Title: TG 22:5_36:4

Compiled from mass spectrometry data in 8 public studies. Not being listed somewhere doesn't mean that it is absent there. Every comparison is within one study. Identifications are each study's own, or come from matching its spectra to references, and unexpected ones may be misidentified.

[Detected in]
  blood plasma (Homo sapiens)  2 studies
  liver (Mus musculus)  2 studies
  blood serum (Homo sapiens)  1 study
  MCF-7 cells (Homo sapiens)  1 study
  T-47D cells (Homo sapiens)  1 study
  A549 cells (Homo sapiens)  1 study
  bone marrow-derived macrophages (Mus musculus)  1 study
  liver tumor (Mus musculus)  1 study

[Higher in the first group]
  bone marrow-derived macrophages from male C57BL/6J mice | acetylated LDL preload vs untreated | 5.3-fold (n=4)
  bone marrow-derived macrophages from male C57BL/6J mice | TLR3 ligand (48 h) vs untreated | 4.2-fold (n=4)
  bone marrow-derived macrophages from male C57BL/6J mice | TLR4 ligand (48 h) vs untreated | 4.8-fold (n=4)
  bone marrow-derived macrophages from male C57BL/6J mice | TLR7 ligand (48 h) vs untreated | 2.5-fold (n=4); this study has 4 more such comparisons
  bone marrow-derived macrophages differentiated in culture from C57BL/6J mice | TLR3 ligand (24 h) vs untreated | 1.9-fold (n=4)
  bone marrow-derived macrophages differentiated in culture from C57BL/6J mice | TLR2 ligand (48 h) vs untreated | 2.1-fold (n=4)
  bone marrow-derived macrophages differentiated in culture from C57BL/6J mice | TLR3 ligand (48 h) vs untreated | 6.7-fold (n=4)
  bone marrow-derived macrophages differentiated in culture from C57BL/6J mice | TLR4 ligand (48 h) vs untreated | 3.6-fold (n=4); this study has 2 more such comparisons
  liver of adult male C57BL/6N mice | high fat diet vs control diet, both PBS injected | 4.5-fold (n=4)
  human MCF-7 breast cancer cells | giredestrant plus palbociclib (7 days) vs DMSO | 2.2-fold (n=4)

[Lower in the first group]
  liver of adult male mice | chronic 10% CCl4 vs olive oil control | 2.1-fold (n=6)